# FAM169A Soluble lamin-associated protein of 75 kDa in Homo sapiens (entries 1 to 181 of 362)

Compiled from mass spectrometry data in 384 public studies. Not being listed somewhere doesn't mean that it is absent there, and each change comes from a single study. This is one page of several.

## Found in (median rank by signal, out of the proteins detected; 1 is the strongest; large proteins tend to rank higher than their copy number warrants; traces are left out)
- dentate gyrus: no. 420 of 4900 (1 study)
- retina: no. 630 of 4100 (2 studies, 460 to 800)
- neural retina: no. 290 of 810 (1 study)
- anterior lens capsule: no. 800 of 5500 (1 study)
- brain organoids (Homo sapiens with Oropouche virus): no. 920 of 5200 (1 study)
- LP-1 cells: no. 1200 of 8100 (1 study)
- HepAD38 cells: no. 940 of 4400 (1 study)
- iPSC-derived retinal pigment epithelium: no. 1300 of 7600 (1 study)
- pancreatic neuroendocrine neoplasm: no. 1300 of 7000 (1 study)
- telencephalic organoids: no. 1300 of 5900 (1 study)
- medulloblastoma tumor: no. 1600 of 8300 (1 study)
- TT cells: no. 1600 of 8100 (1 study)
- HepG2 cells: no. 1600 of 6400 (18 studies, middle half 1100 to 1700)
- skin tumor: no. 1600 of 6500 (1 study)
- C3A cells: no. 1200 of 3400 (1 study)
- iPSC-derived neural cells: no. 1900 of 8300 (1 study)
- neurons: no. 1600 of 5800 (1 study)
- pancreatic islets: no. 1600 of 5200 (2 studies, 1400 to 1700)
- cortical organoids: no. 1500 of 4900 (4 studies, 1100 to 2200)
- 143B cells: no. 1500 of 4500 (1 study)
- temporal cortex: no. 1500 of 4800 (2 studies, 900 to 2200)
- LS1034 cells: no. 2000 of 7900 (1 study)
- dorsolateral prefrontal cortex: no. 1200 of 2800 (1 study)
- iPSC-derived neurons: no. 1900 of 6800 (4 studies, 1500 to 2900)
- N/TERT-1 keratinocytes: no. 1900 of 6900 (1 study)
- KBM-7 cells: no. 2000 of 7500 (1 study)
- cortical neurons: no. 1100 of 2200 (1 study)
- diffuse intrinsic pontine glioma cells: no. 1300 of 3300 (1 study)
- NCI-H292 cells: no. 1800 of 6000 (1 study)
- Flp-In T-REx 293 cells: no. 2200 of 8300 (1 study)
- patient-derived tumoroids: no. 2000 of 6600 (1 study)
- iPSC-derived cortical neurons: no. 1900 of 5500 (2 studies, 510 to 3200)
- induced neurons: no. 2100 of 6900 (4 studies, 1000 to 4700)
- cerebellum: no. 1600 of 3700 (4 studies, 1300 to 1900)
- memory T cells: no. 1900 of 5500 (1 study)
- cultured breast cell line: no. 2200 of 6900 (1 study)
- naive T cells: no. 1900 of 5400 (1 study)
- cerebral cortex: no. 2000 of 5500 (4 studies, 1900 to 2700)
- differentiated neurons: no. 1600 of 3200 (1 study)
- NCI-H929 cells: no. 2500 of 8500 (1 study)
- craniopharyngioma: no. 1700 of 3600 (1 study)
- olfactory bulb: no. 1500 of 2700 (1 study)
- trophoblast stem cells: no. 2000 of 5200 (2 studies, 1700 to 2400)
- double-positive cells: no. 2200 of 5800 (1 study)
- hippocampal graft (Homo sapiens with Mus musculus): no. 2500 of 7600 (1 study)
- naive pluripotent stem cells: no. 1900 of 4300 (1 study)
- white matter: no. 2400 of 6900 (1 study)
- testis: no. 2300 of 5700 (1 study)
- SNU-C5 cells (Homo sapiens with Escherichia coli): no. 2900 of 9100 (1 study)
- hepatocyte-like cells: no. 1700 of 3300 (1 study)
- K029A cells: no. 2400 of 6300 (1 study)
- Purkinje cells: no. 1800 of 3400 (1 study)
- iPSC-derived astrocytes: no. 2500 of 6800 (3 studies, 2500 to 3400)
- medulloblastoma: no. 2700 of 7700 (2 studies, 1600 to 3800)
- frontal cortex: no. 2300 of 5500 (2 studies, 2000 to 2700)
- brain: no. 2400 of 5700 (2 studies, 2200 to 2500)
- SNU-C5 cells: no. 2800 of 8000 (1 study)
- LS174T cells: no. 2400 of 6000 (1 study)
- induced hepatocytes: no. 2400 of 5900 (1 study)
- midbrain organoids: no. 2100 of 4400 (2 studies, 1200 to 3000)
- embryonic stem cells: no. 2700 of 7200 (5 studies, 1400 to 5400)
- BeWo b30 cells: no. 2000 of 4000 (1 study)
- iPSC-derived midbrain dopaminergic neurons: no. 2600 of 6800 (2 studies)
- KM12L4a cells: no. 2500 of 5600 (1 study)
- SW48 cells: no. 1900 of 3400 (1 study)
- SU.86.86 cells: no. 3000 of 7900 (1 study)
- mobilized peripheral blood CD34+ cells: no. 3100 of 8300 (1 study)
- urothelial cells: no. 3000 of 7500 (1 study)
- neural progenitor cells: no. 2800 of 6700 (2 studies, 1900 to 3700)
- cervical squamous cell carcinoma cells: no. 2700 of 6300 (1 study)
- urothelial cells (Homo sapiens with BK polyomavirus): no. 3000 of 7500 (1 study)
- ovarian tumor: no. 2700 of 6400 (1 study)
- CD8+ T cells: no. 1800 of 2600 (1 study)
- hippocampus: no. 2400 of 4800 (3 studies, 2200 to 2800)
- stem cell-derived islets: no. 2400 of 4700 (1 study)
- CD4+ T cells: no. 1800 of 2700 (1 study)
- GSC456 glioblastoma stem cells: no. 3000 of 7000 (1 study)
- thyroid gland: no. 2300 of 4100 (2 studies, 2000 to 2700)
- occipital cortex: no. 2200 of 3800 (1 study)
- LS180 cells: no. 3800 of 11000 (1 study)
- premotor cortex: no. 2300 of 3700 (1 study)
- VCaP cells: no. 3000 of 6300 (2 studies, 2300 to 3700)
- cardiac organoids: no. 2700 of 5000 (2 studies, 850 to 4500)
- A549-ACE2 cells (Homo sapiens with Severe acute respiratory syndrome coronavirus 2): no. 3000 of 6300 (1 study)
- LNCaP cells: no. 3000 of 6100 (4 studies, 2500 to 3700)
- SW480 cells: no. 3300 of 7400 (6 studies, 2300 to 4000)
- HEK293 cells: no. 3200 of 7100 (28 studies, middle half 2800 to 3700)
- kidney organoids: no. 2500 of 4200 (1 study)
- pluripotent stem cell-derived neurons: no. 2500 of 4100 (1 study)
- hepatic progenitor cells: no. 2200 of 3400 (1 study)
- cerebral organoids: no. 3100 of 6500 (6 studies, 2200 to 3900)
- JJN-3 cells: no. 3600 of 8400 (1 study)
- HEK293 Flp-In cells: no. 3600 of 8400 (1 study)
- colon organoids: no. 3400 of 7500 (1 study)
- NB1 cells: no. 3600 of 8300 (2 studies, 1800 to 5500)
- QBI-293 cells: no. 3300 of 7000 (1 study)
- Ewing sarcoma cells: no. 3400 of 7300 (1 study)
- VL-17A cells: no. 3100 of 6100 (1 study)
- SW620 cells: no. 3400 of 7300 (2 studies, 3100 to 3800)
- A549 cells (Homo sapiens with Severe acute respiratory syndrome coronavirus 2): no. 3000 of 5500 (2 studies, 2400 to 3600)
- KM12C cells: no. 3300 of 6800 (1 study)
- A549-ACE2 cells: no. 3200 of 6300 (1 study)
- A549 cells (Homo sapiens with Influenza A virus): no. 3800 of 8800 (2 studies, 3500 to 4200)
- LGG275 astrocytoma cells: no. 3000 of 5300 (1 study)
- retinal pigment epithelium: no. 3500 of 7100 (1 study)
- colorectal cancer organoids: no. 3300 of 6300 (2 studies, 3000 to 3600)
- perirhinal cortex: no. 2900 of 4900 (1 study)
- substantia nigra: no. 2900 of 5000 (2 studies, 2600 to 3300)
- iPSC-derived cardiomyocytes: no. 3200 of 6100 (2 studies, 2800 to 3600)
- HCT116 cells: no. 3200 of 6100 (22 studies, middle half 2800 to 3700)
- T-REx-293 cells: no. 3900 of 8900 (1 study)
- kidney tubulointerstitium: no. 3400 of 6800 (1 study)
- trophectoderm-like cells: no. 3900 of 8600 (1 study)
- iPSC-derived dopaminergic neurons: no. 3900 of 8800 (1 study)
- differentiated neural progenitor cells: no. 3200 of 5900 (1 study)
- ovarian clear cell carcinoma cells: no. 3300 of 6100 (1 study)
- iPSC-derived neuronal cells: no. 3700 of 7600 (1 study)
- Jurkat cells: no. 3500 of 6800 (9 studies, middle half 2900 to 4300)
- SK-MEL-28 cells: no. 4400 of 11000 (1 study)
- RKO cells: no. 3600 of 7000 (5 studies, 3200 to 4300)
- Flp-In 293 cells: no. 3700 of 7700 (1 study)
- CA1 region of hippocampus: no. 3100 of 5300 (1 study)
- OPM-2 cells: no. 3800 of 8100 (1 study)
- SUM159PT cells: no. 3400 of 6400 (1 study)
- D283 Med cells: no. 4200 of 9600 (1 study)
- DU145 cells: no. 3300 of 6000 (1 study)
- GAMG cells: no. 3600 of 7000 (2 studies, 3400 to 3800)
- NCI-H2030 cells: no. 3400 of 6200 (1 study)
- PANC-1 cells: no. 4000 of 8400 (3 studies, 2300 to 5100)
- DLD-1 cells: no. 4100 of 8900 (3 studies, 3600 to 5400)
- KM12SM cells: no. 3600 of 6700 (1 study)
- Huh7 cells: no. 3800 of 7600 (7 studies, 3200 to 4600)
- HMC3 cells: no. 4000 of 8100 (2 studies, 3100 to 4900)
- GP2d cells: no. 3500 of 6200 (1 study)
- embryoid bodies: no. 4400 of 9500 (1 study)
- prostate cancer organoids: no. 3800 of 7100 (1 study)
- A549 cells (Homo sapiens with Human adenovirus C serotype 5): no. 3300 of 5600 (1 study)
- cultured cancer cells: no. 4100 of 8300 (1 study)
- HEK293T cells: no. 3600 of 6300 (21 studies, middle half 2900 to 4600)
- Huh7 cells (Homo sapiens with SARS coronavirus): no. 3600 of 6500 (1 study)
- Huh7 cells (Homo sapiens with Severe acute respiratory syndrome coronavirus 2): no. 4000 of 7600 (1 study)
- glioblastoma cells: no. 3800 of 6800 (2 studies, 2600 to 4900)
- hepatocytes: no. 3300 of 5200 (1 study)
- peripheral blood AML blasts: no. 3400 of 5500 (1 study)
- Ishikawa cells: no. 3800 of 6800 (1 study)
- HEK293T cells (Homo sapiens with Severe acute respiratory syndrome coronavirus 2): no. 3400 of 5200 (1 study)
- induced pluripotent stem cells: no. 4100 of 7800 (12 studies, middle half 3300 to 4500)
- 293T cells (Homo sapiens with Severe acute respiratory syndrome coronavirus 2): no. 4100 of 7600 (1 study)
- granulosa cells: no. 3400 of 5200 (2 studies, 3100 to 3700)
- MIA PaCa-2 cells: no. 3800 of 6500 (2 studies, 3200 to 4300)
- iPSC-derived myoblasts: no. 3500 of 5700 (1 study)
- peripheral blood mononuclear cells: no. 3700 of 6300 (3 studies, 3200 to 4100)
- MCF10A cells: no. 4000 of 7200 (3 studies, 3700 to 6000)
- HFFF2 cells (Homo sapiens with Human betaherpesvirus 5): no. 3900 of 6800 (1 study)
- 293T cells: no. 4100 of 7600 (1 study)
- A549 cells: no. 4100 of 7400 (14 studies, middle half 3200 to 4400)
- SKOV3-IP1 cells: no. 3800 of 6300 (1 study)
- SH-SY5Y cells: no. 4300 of 8000 (10 studies, middle half 3800 to 4900)
- kidney: no. 3800 of 6400 (1 study)
- KCNR cells: no. 4500 of 8700 (1 study)
- KYSE-270 cells: no. 4400 of 8300 (1 study)
- LX-2 cells: no. 4100 of 7300 (2 studies, 3300 to 5000)
- HPAC cells: no. 3800 of 6100 (1 study)
- hESC-derived organoids: no. 4100 of 7200 (1 study)
- A375 cells: no. 4500 of 8600 (2 studies, 4300 to 4800)
- placenta barrier model: no. 4100 of 7000 (1 study)
- KM12 cells: no. 4100 of 6700 (1 study)
- MAST109 cells: no. 4700 of 8700 (1 study)
- exocrine pancreas: no. 4100 of 6700 (1 study)
- tumor: no. 3900 of 6200 (1 study)
- iPSC-derived cardiac cells: no. 4100 of 6800 (1 study)
- enteroids: no. 4000 of 6300 (1 study)
- HT-29 cells: no. 4400 of 7500 (1 study)
- KG-1a cells: no. 3900 of 6000 (1 study)
- prefrontal cortex: no. 4700 of 8500 (1 study)
- Mast97 cells: no. 4800 of 8700 (1 study)
- colon cancer cells: no. 4100 of 6100 (1 study)
- AGS cells: no. 4200 of 6400 (2 studies, 3500 to 4900)
- A2780 cells: no. 4500 of 7300 (1 study)
- pancreatic cancer cells: no. 4100 of 6300 (3 studies, 2300 to 4200)
- MOLT-4 cells: no. 4100 of 6100 (1 study)